Title: Uncharacterized protein C144.01 (SPAC144.01) in Schizosaccharomyces pombe

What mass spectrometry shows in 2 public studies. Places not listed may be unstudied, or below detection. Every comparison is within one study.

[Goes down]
- phosphate-free medium for 8 h vs before starvation — Schizosaccharomyces pombe whole-cell lysates — 1.6x
- phosphate-free medium for 12 h vs before starvation — Schizosaccharomyces pombe whole-cell lysates — 1.8x
- phosphate-free medium for 24 h vs before starvation — Schizosaccharomyces pombe whole-cell lysates — 2.3x
- phosphate starvation for 12 h vs phosphate-replete medium — culture medium of Schizosaccharomyces pombe cells grown in defined synthetic medium for 12 h — 2.3x (n=3)